CG1882 (CG1882, isoform A) in Drosophila melanogaster

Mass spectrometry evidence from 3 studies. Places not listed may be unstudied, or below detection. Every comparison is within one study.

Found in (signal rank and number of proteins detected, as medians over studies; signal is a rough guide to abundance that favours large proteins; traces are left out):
- S2R+ cells — rank 1100 of 4300 (1 study)
- head — rank 2400 of 5300 (1 study)

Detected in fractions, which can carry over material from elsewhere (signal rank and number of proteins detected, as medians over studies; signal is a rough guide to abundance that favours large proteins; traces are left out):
- S2 cells, lipid droplets — rank 15 of 4100 (1 study)